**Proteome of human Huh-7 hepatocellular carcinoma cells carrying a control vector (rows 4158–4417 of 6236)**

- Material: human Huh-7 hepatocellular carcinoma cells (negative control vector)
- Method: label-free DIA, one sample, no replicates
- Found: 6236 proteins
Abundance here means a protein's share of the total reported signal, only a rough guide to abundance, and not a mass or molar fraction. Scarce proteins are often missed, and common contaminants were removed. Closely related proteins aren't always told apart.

4158. YBEY, Endoribonuclease YbeY — 26 ppm
4159. TNFAIP3, Tumor necrosis factor alpha-induced protein 3 — 26 ppm
4160. ABT1, Activator of basal transcription 1 — 26 ppm
4161. TEDC1, Tubulin epsilon and delta complex protein 1 — 26 ppm
4162. PCBD2, Pterin-4-alpha-carbinolamine dehydratase 2 — 26 ppm
4163. MALSU1, Mitochondrial assembly of ribosomal large subunit protein 1 — 26 ppm
4164. VPS16, Vacuolar protein sorting-associated protein 16 homolog — 26 ppm
4165. FYCO1, FYVE and coiled-coil domain-containing protein 1 — 26 ppm
4166. PLEKHA7, Pleckstrin homology domain-containing family A member 7 — 26 ppm
4167. STX3, Syntaxin-3 — 26 ppm
4168. ENSA, Alpha-endosulfine — 26 ppm
4169. NSRP1, Nuclear speckle splicing regulatory protein 1 — 26 ppm
4170. USP12, Ubiquitin carboxyl-terminal hydrolase 12 — 26 ppm
4171. MEN1, Menin — 26 ppm
4172. COX16, Cytochrome c oxidase assembly protein COX16 homolog, mitochondrial — 25 ppm
4173. NDUFB5, NADH dehydrogenase [ubiquinone] 1 beta subcomplex subunit 5, mitochondrial — 25 ppm
4174. ITSN2, Intersectin-2 — 25 ppm
4175. FOSL2, Fos-related antigen 2 — 25 ppm
4176. PPP1R18, Phostensin — 25 ppm
4177. YRDC, Threonylcarbamoyl-AMP synthase — 25 ppm
4178. VPS51, Vacuolar protein sorting-associated protein 51 homolog — 25 ppm
4179. CBX8, Chromobox protein homolog 8 — 25 ppm
4180. SHKBP1, SH3KBP1-binding protein 1 — 25 ppm
4181. TAMM41, Phosphatidate cytidylyltransferase, mitochondrial — 25 ppm
4182. GALNT7, N-acetylgalactosaminyltransferase 7 — 25 ppm
4183. NFAT5, Nuclear factor of activated T-cells 5 — 25 ppm
4184. AMDHD2, N-acetylglucosamine-6-phosphate deacetylase — 25 ppm
4185. SLC16A7, Monocarboxylate transporter 2 — 25 ppm
4186. TMF1, TATA element modulatory factor — 25 ppm
4187. MON1B, Vacuolar fusion protein MON1 homolog B — 25 ppm
4188. PKN3, Serine/threonine-protein kinase N3 — 25 ppm
4189. COMMD10, COMM domain-containing protein 10 — 25 ppm
4190. DHPS, Deoxyhypusine synthase — 25 ppm
4191. NBAS, NBAS subunit of NRZ tethering complex — 25 ppm
4192. PRKD2, Serine/threonine-protein kinase D2 — 25 ppm
4193. CHM, Rab proteins geranylgeranyltransferase component A 1 — 25 ppm
4194. UBE2Q1, Ubiquitin-conjugating enzyme E2 Q1 — 25 ppm
4195. TTI1, TELO2-interacting protein 1 homolog — 25 ppm
4196. PAXBP1, PAX3- and PAX7-binding protein 1 — 25 ppm
4197. PIP4K2B, Phosphatidylinositol 5-phosphate 4-kinase type-2 beta — 25 ppm
4198. CCDC127, Coiled-coil domain-containing protein 127 — 25 ppm
4199. MCM3AP, Germinal-center associated nuclear protein — 25 ppm
4200. SLC25A46, Mitochondrial outer membrane protein SLC25A46 — 25 ppm
4201. ST3GAL4, CMP-N-acetylneuraminate-beta-galactosamide-alpha-2,3-sialyltransferase 4 — 25 ppm
4202. SUPT7L, STAGA complex 65 subunit gamma — 25 ppm
4203. RAB23, Ras-related protein Rab-23 — 25 ppm
4204. LYN, Tyrosine-protein kinase Lyn — 25 ppm
4205. ABI2, Abl interactor 2 — 25 ppm
4206. ATG9A, Autophagy-related protein 9A — 25 ppm
4207. SRGAP1, SLIT-ROBO Rho GTPase-activating protein 1 — 25 ppm
4208. SMIM20, Small integral membrane protein 20 — 25 ppm
4209. RASA1, Ras GTPase-activating protein 1 — 25 ppm
4210. SPC24, Kinetochore protein Spc24 — 25 ppm
4211. CNOT7, CCR4-NOT transcription complex subunit 7 — 25 ppm
4212. BORCS8, BLOC-1-related complex subunit 8 — 25 ppm
4213. COQ7, NADPH-dependent 3-demethoxyubiquinone 3-hydroxylase, mitochondrial — 25 ppm
4214. ZGPAT, Zinc finger CCCH-type with G patch domain-containing protein — 25 ppm
4215. MTO1, 5-taurinomethyluridine-[tRNA] synthase subunit MTO1, mitochondrial — 25 ppm
4216. BCL9L, B-cell CLL/lymphoma 9-like protein — 25 ppm
4217. MANBA, Beta-mannosidase — 25 ppm
4218. TEFM, Transcription elongation factor, mitochondrial — 25 ppm
4219. LYPD3, Ly6/PLAUR domain-containing protein 3 — 25 ppm
4220. CHMP4C, Charged multivesicular body protein 4c — 25 ppm
4221. AGPAT1, 1-acyl-sn-glycerol-3-phosphate acyltransferase alpha — 25 ppm
4222. ANAPC5, Anaphase-promoting complex subunit 5 — 25 ppm
4223. ZNF787, Zinc finger protein 787 — 25 ppm
4224. CBLL1, E3 ubiquitin-protein ligase Hakai — 25 ppm
4225. BACE2, Beta-secretase 2 — 25 ppm
4226. CTU1, Cytoplasmic tRNA 2-thiolation protein 1 — 25 ppm
4227. RNF31, E3 ubiquitin-protein ligase RNF31 — 25 ppm
4228. ALG8, Dolichyl pyrophosphate Glc1Man9GlcNAc2 alpha-1,3-glucosyltransferase — 25 ppm
4229. EIF2B5, Translation initiation factor eIF2B subunit epsilon — 25 ppm
4230. DPH1, 2-(3-amino-3-carboxypropyl)histidine synthase subunit 1 — 25 ppm
4231. RNF167, E3 ubiquitin-protein ligase RNF167 — 25 ppm
4232. ZC3H7B, Zinc finger CCCH domain-containing protein 7B — 25 ppm
4233. KIF22, Kinesin-like protein KIF22 — 25 ppm
4234. ATP6V0A2, V-type proton ATPase 116 kDa subunit a 2 — 25 ppm
4235. TP53RK, EKC/KEOPS complex subunit TP53RK — 25 ppm
4236. PHC3, Polyhomeotic-like protein 3 — 25 ppm
4237. SFXN4, Sideroflexin-4 — 25 ppm
4238. GADD45GIP1, Large ribosomal subunit protein mL64 — 25 ppm
4239. DPP7, Dipeptidyl peptidase 2 — 25 ppm
4240. MICU2, Calcium uptake protein 2, mitochondrial — 25 ppm
4241. POT1, Protection of telomeres protein 1 — 25 ppm
4242. DDX41, Probable ATP-dependent RNA helicase DDX41 — 25 ppm
4243. ERCC3, General transcription and DNA repair factor IIH helicase/translocase subunit XPB — 25 ppm
4244. HECTD1, E3 ubiquitin-protein ligase HECTD1 — 24 ppm
4245. MCRIP2, MAPK regulated corepressor interacting protein 2 — 24 ppm
4246. MFSD12, Major facilitator superfamily domain-containing protein 12 — 24 ppm
4247. CPSF4, Cleavage and polyadenylation specificity factor subunit 4 — 24 ppm
4248. ALG2, Alpha-1,3/1,6-mannosyltransferase ALG2 — 24 ppm
4249. MIS12, Protein MIS12 homolog — 24 ppm
4250. SLC25A35, Solute carrier family 25 member 35 — 24 ppm
4251. LGALS3BP, Galectin-3-binding protein — 24 ppm
4252. ZKSCAN1, Zinc finger protein with KRAB and SCAN domains 1 — 24 ppm
4253. RPTOR, Regulatory-associated protein of mTOR — 24 ppm
4254. TMEM38B, Trimeric intracellular cation channel type B — 24 ppm
4255. GPALPP1, GPALPP motifs-containing protein 1 — 24 ppm
4256. GNG5, Guanine nucleotide-binding protein G(I)/G(S)/G(O) subunit gamma-5 — 24 ppm
4257. ERCC4, DNA repair endonuclease XPF — 24 ppm
4258. SLC7A6OS, Probable RNA polymerase II nuclear localization protein SLC7A6OS — 24 ppm
4259. CDYL, Chromodomain Y-like protein — 24 ppm
4260. PDPK1, 3-phosphoinositide-dependent protein kinase 1 — 24 ppm
4261. STAT2, Signal transducer and activator of transcription 2 — 24 ppm
4262. WFS1, Wolframin — 24 ppm
4263. ARRB1, Beta-arrestin-1 — 24 ppm
4264. ECSIT, Evolutionarily conserved signaling intermediate in Toll pathway, mitochondrial — 24 ppm
4265. DCP1A, mRNA-decapping enzyme 1A — 24 ppm
4266. PHACTR4, Phosphatase and actin regulator 4 — 24 ppm
4267. KCNN4, Intermediate conductance calcium-activated potassium channel protein 4 — 24 ppm
4268. SLC43A3, Equilibrative nucleobase transporter 1 — 24 ppm
4269. ZDHHC13, Palmitoyltransferase ZDHHC13 — 24 ppm
4270. FLVCR1, Choline/ethanolamine transporter FLVCR1 — 24 ppm
4271. RCCD1, RCC1 domain-containing protein 1 — 24 ppm
4272. PUM2, Pumilio homolog 2 — 24 ppm
4273. GTF2E1, General transcription factor IIE subunit 1 — 24 ppm
4274. HPF1, Histone PARylation factor 1 — 24 ppm
4275. NSL1, Kinetochore-associated protein NSL1 homolog — 24 ppm
4276. ODR4, Protein odr-4 homolog — 24 ppm
4277. PTTG1, Securin — 24 ppm
4278. CCN1, CCN family member 1 — 24 ppm
4279. LRCH4, Leucine-rich repeat and calponin homology domain-containing protein 4 — 24 ppm
4280. DAPK3, Death-associated protein kinase 3 — 24 ppm
4281. THOC7, THO complex subunit 7 — 24 ppm
4282. KIAA0319L, Dyslexia-associated protein KIAA0319-like protein — 24 ppm
4283. LYRM4, LYR motif-containing protein 4 — 24 ppm
4284. NKAP, NF-kappa-B-activating protein — 24 ppm
4285. KIFAP3, Kinesin-associated protein 3 — 24 ppm
4286. INTS8, Integrator complex subunit 8 — 24 ppm
4287. PXMP2, Peroxisomal membrane protein 2 — 24 ppm
4288. GPR89A/GPR89B, Golgi pH regulator A — 24 ppm
4289. ARAP3, Arf-GAP with Rho-GAP domain, ANK repeat and PH domain-containing protein 3 — 24 ppm
4290. PSMG4, Proteasome assembly chaperone 4 — 24 ppm
4291. CLIP2, CAP-Gly domain-containing linker protein 2 — 24 ppm
4292. MED18, Mediator of RNA polymerase II transcription subunit 18 — 24 ppm
4293. MIOS, GATOR2 complex protein MIOS — 24 ppm
4294. RUSF1, RUS family member 1 — 24 ppm
4295. EHMT1, Histone-lysine N-methyltransferase EHMT1 — 24 ppm
4296. GSTT2/GSTT2B, Glutathione S-transferase theta-2 — 24 ppm
4297. PGGT1B, Geranylgeranyl transferase type-1 subunit beta — 24 ppm
4298. HIRIP3, HIRA-interacting protein 3 — 24 ppm
4299. TBC1D24, TBC1 domain family member 24 — 24 ppm
4300. LRRC8A, Volume-regulated anion channel subunit LRRC8A — 24 ppm
4301. TNFRSF10B, Tumor necrosis factor receptor superfamily member 10B — 24 ppm
4302. LRRC57, Leucine-rich repeat-containing protein 57 — 24 ppm
4303. HAUS4, HAUS augmin-like complex subunit 4 — 24 ppm
4304. TUFT1, Tuftelin — 24 ppm
4305. BLM, RecQ-like DNA helicase BLM — 24 ppm
4306. MIB1, E3 ubiquitin-protein ligase MIB1 — 24 ppm
4307. CDKAL1, Threonylcarbamoyladenosine tRNA methylthiotransferase — 24 ppm
4308. CHD9, Chromodomain-helicase-DNA-binding protein 9 — 24 ppm
4309. PCF11, Pre-mRNA cleavage complex 2 protein Pcf11 — 24 ppm
4310. CBX4, E3 SUMO-protein ligase CBX4 — 24 ppm
4311. MBNL3, Muscleblind-like protein 3 — 24 ppm
4312. MGMT, Methylated-DNA--protein-cysteine methyltransferase — 24 ppm
4313. MKLN1, Muskelin — 24 ppm
4314. STRIP1, Striatin-interacting protein 1 — 24 ppm
4315. CUEDC2, CUE domain-containing protein 2 — 24 ppm
4316. SMARCAD1, SWI/SNF-related matrix-associated actin-dependent regulator of chromatin subfamily A containing DEAD/H box 1 — 24 ppm
4317. POLR3A, DNA-directed RNA polymerase III subunit RPC1 — 24 ppm
4318. ENO3, Beta-enolase — 24 ppm
4319. SNX4, Sorting nexin-4 — 24 ppm
4320. PIK3C3, Phosphatidylinositol 3-kinase catalytic subunit type 3 — 24 ppm
4321. SPEN, Msx2-interacting protein — 24 ppm
4322. RICTOR, Rapamycin-insensitive companion of mTOR — 23 ppm
4323. CDCA3, Cell division cycle-associated protein 3 — 23 ppm
4324. SHARPIN, Sharpin — 23 ppm
4325. CZIB, CXXC motif containing zinc binding protein — 23 ppm
4326. TCF20, Transcription factor 20 — 23 ppm
4327. PARP14, Protein mono-ADP-ribosyltransferase PARP14 — 23 ppm
4328. SDC2, Syndecan-2 — 23 ppm
4329. NSUN4, 5-cytosine rRNA methyltransferase NSUN4 — 23 ppm
4330. EI24, Etoposide-induced protein 2.4 homolog — 23 ppm
4331. SLC46A1, Proton-coupled folate transporter — 23 ppm
4332. ROR2, Tyrosine-protein kinase transmembrane receptor ROR2 — 23 ppm
4333. DXO, Decapping and exoribonuclease protein — 23 ppm
4334. ASCC1, Activating signal cointegrator 1 complex subunit 1 — 23 ppm
4335. GRAMD1B, Protein Aster-B — 23 ppm
4336. XRCC4, DNA repair protein XRCC4 — 23 ppm
4337. DSCC1, Sister chromatid cohesion protein DCC1 — 23 ppm
4338. MITD1, MIT domain-containing protein 1 — 23 ppm
4339. KAT7, Histone acetyltransferase KAT7 — 23 ppm
4340. OSBP2, Oxysterol-binding protein 2 — 23 ppm
4341. SMIM12, Small integral membrane protein 12 — 23 ppm
4342. C5orf24, UPF0461 protein C5orf24 — 23 ppm
4343. CASP2, Caspase-2 — 23 ppm
4344. INTS14, Integrator complex subunit 14 — 23 ppm
4345. HSD17B11, Estradiol 17-beta-dehydrogenase 11 — 23 ppm
4346. ZC3H8, Zinc finger CCCH domain-containing protein 8 — 23 ppm
4347. KATNAL1, Katanin p60 ATPase-containing subunit A-like 1 — 23 ppm
4348. RMND1, Required for meiotic nuclear division protein 1 homolog — 23 ppm
4349. ARMH3, Armadillo-like helical domain-containing protein 3 — 23 ppm
4350. FOCAD, Focadhesin — 23 ppm
4351. OTUD6B, Deubiquitinase OTUD6B — 23 ppm
4352. POU2F2/POU2F1/POU2F3, POU domain, class 2, transcription factor 2 — 23 ppm
4353. INPP4A, Inositol polyphosphate-4-phosphatase type I A — 23 ppm
4354. CDKN2AIP, CDKN2A-interacting protein — 23 ppm
4355. GTF2E2, Transcription initiation factor IIE subunit beta — 23 ppm
4356. CCNH, Cyclin-H — 23 ppm
4357. CHP1, Calcineurin B homologous protein 1 — 23 ppm
4358. GCDH, Glutaryl-CoA dehydrogenase, mitochondrial — 23 ppm
4359. CDS2, Phosphatidate cytidylyltransferase 2 — 23 ppm
4360. HAUS3, HAUS augmin-like complex subunit 3 — 23 ppm
4361. CAMSAP2, Calmodulin-regulated spectrin-associated protein 2 — 23 ppm
4362. TTC19, Tetratricopeptide repeat protein 19, mitochondrial — 23 ppm
4363. STS, Steryl-sulfatase — 23 ppm
4364. EML3, Echinoderm microtubule-associated protein-like 3 — 23 ppm
4365. SLC22A3, Solute carrier family 22 member 3 — 23 ppm
4366. NKTR, NK-tumor recognition protein — 23 ppm
4367. TMEM205, Transmembrane protein 205 — 23 ppm
4368. VAC14, Protein VAC14 homolog — 23 ppm
4369. PTRH1, Peptidyl-tRNA hydrolase — 23 ppm
4370. NUMBL, Numb-like protein — 23 ppm
4371. Mgu, Uroporphyrinogen-III synthase — 23 ppm
4372. GDPD1, Lysophospholipase D GDPD1 — 23 ppm
4373. USP36, Ubiquitin carboxyl-terminal hydrolase 36 — 23 ppm
4374. ATG13, Autophagy-related protein 13 — 23 ppm
4375. BORCS5, BLOC-1-related complex subunit 5 — 23 ppm
4376. ADISSP, Adipose-secreted signaling protein — 23 ppm
4377. SIX5, Homeobox protein SIX5 — 23 ppm
4378. CHCHD4, Mitochondrial intermembrane space import and assembly protein 40 — 23 ppm
4379. GPN3, GPN-loop GTPase 3 — 23 ppm
4380. HGSNAT, Heparan-alpha-glucosaminide N-acetyltransferase — 23 ppm
4381. CCDC88A, Girdin — 23 ppm
4382. MYLK, Myosin light chain kinase, smooth muscle — 23 ppm
4383. DOHH, Deoxyhypusine hydroxylase — 23 ppm
4384. RRN3, RNA polymerase I-specific transcription initiation factor RRN3 — 23 ppm
4385. ERGIC2, Endoplasmic reticulum-Golgi intermediate compartment protein 2 — 23 ppm
4386. RABEP1, Rab GTPase-binding effector protein 1 — 23 ppm
4387. ATG2A, Autophagy-related protein 2 homolog A — 23 ppm
4388. TAF1, Transcription initiation factor TFIID subunit 1 — 23 ppm
4389. CCDC117, Coiled-coil domain-containing protein 117 — 23 ppm
4390. VSIR, V-type immunoglobulin domain-containing suppressor of T-cell activation — 23 ppm
4391. PBX1, Pre-B-cell leukemia transcription factor 1 — 23 ppm
4392. CEP55, Centrosomal protein of 55 kDa — 23 ppm
4393. TTC33, Tetratricopeptide repeat protein 33 — 23 ppm
4394. KCMF1, E3 ubiquitin-protein ligase KCMF1 — 23 ppm
4395. CAMLG, Guided entry of tail-anchored proteins factor CAMLG — 23 ppm
4396. MYC, Myc proto-oncogene protein — 23 ppm
4397. CHD1L, Chromodomain-helicase-DNA-binding protein 1-like — 23 ppm
4398. TMEM161A, Transmembrane protein 161A — 23 ppm
4399. RPUSD3, Mitochondrial mRNA pseudouridine synthase RPUSD3 — 23 ppm
4400. PNPLA4, Patatin-like phospholipase domain-containing protein 4 — 23 ppm
4401. PTBP2, Polypyrimidine tract-binding protein 2 — 23 ppm
4402. THNSL1, Threonine synthase-like 1 — 23 ppm
4403. REPS2, RalBP1-associated Eps domain-containing protein 2 — 23 ppm
4404. POLR2M, DNA-directed RNA polymerase II subunit GRINL1A — 23 ppm
4405. RASSF5, Ras association domain-containing protein 5 — 23 ppm
4406. RNF14, E3 ubiquitin-protein ligase RNF14 — 23 ppm
4407. CIT, Citron Rho-interacting kinase — 23 ppm
4408. GEMIN2, Gem-associated protein 2 — 22 ppm
4409. TMEM41A, Transmembrane protein 41A — 22 ppm
4410. THADA, tRNA (32-2'-O)-methyltransferase regulator THADA — 22 ppm
4411. RUSC1, AP-4 complex accessory subunit RUSC1 — 22 ppm
4412. HDAC7, Histone deacetylase 7 — 22 ppm
4413. ANKMY2, Ankyrin repeat and MYND domain-containing protein 2 — 22 ppm
4414. FARS2, Phenylalanine--tRNA ligase, mitochondrial — 22 ppm
4415. KAT2A, Histone acetyltransferase KAT2A — 22 ppm
4416. TCIRG1, V-type proton ATPase 116 kDa subunit a 3 — 22 ppm
4417. KHDC4, KH homology domain-containing protein 4 — 22 ppm